== LMNA (Lamin A/C), Macaca fascicularis [G7NV78] ==

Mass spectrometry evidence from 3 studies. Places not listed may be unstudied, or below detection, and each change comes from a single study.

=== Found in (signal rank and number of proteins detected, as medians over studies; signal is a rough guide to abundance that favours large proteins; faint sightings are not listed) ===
* cerebral cortex: rank 330 of 5300 (1 study)
* spinal cord: rank 350 of 5200 (1 study)
* liver: rank 490 of 4300 (1 study)

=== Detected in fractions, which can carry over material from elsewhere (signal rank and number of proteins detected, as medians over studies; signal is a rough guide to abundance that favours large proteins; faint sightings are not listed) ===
* cerebral cortex, synaptosomes: rank 2300 of 7900 (1 study)